== LOC102667572 Uncharacterized protein in Glycine max ==

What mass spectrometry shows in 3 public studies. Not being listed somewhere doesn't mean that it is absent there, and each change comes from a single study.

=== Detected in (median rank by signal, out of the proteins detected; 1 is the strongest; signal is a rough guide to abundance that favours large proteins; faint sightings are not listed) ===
  root [rank 420 of 5500 (1 study)]
  radicle [rank 1400 of 3100 (1 study)]

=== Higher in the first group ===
  Tetranychus urticae infestation (21 days) vs not infested, in leaves of soybean plants (Glycine max): quantified only in infested 21 days (n=3)